## IFIT5 – Interferon induced protein with tetratricopeptide repeats 5 in Equus caballus

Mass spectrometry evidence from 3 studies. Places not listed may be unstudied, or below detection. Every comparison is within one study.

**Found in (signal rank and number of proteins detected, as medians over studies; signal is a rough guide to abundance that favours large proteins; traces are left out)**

- right atrium | no. 2100 of 4800 (1 study)
- right ventricle | no. 2100 of 4600 (1 study)
- myofibroblasts | no. 1800 of 3200 (1 study)
- left atrium | no. 2200 of 4500 (1 study)
- common digital extensor tendon | no. 2200 of 3800 (1 study)
- left ventricle | no. 2400 of 4500 (1 study)
- superficial digital flexor tendon | no. 2400 of 4600 (1 study)
- deep digital flexor tendon | no. 2500 of 3900 (1 study)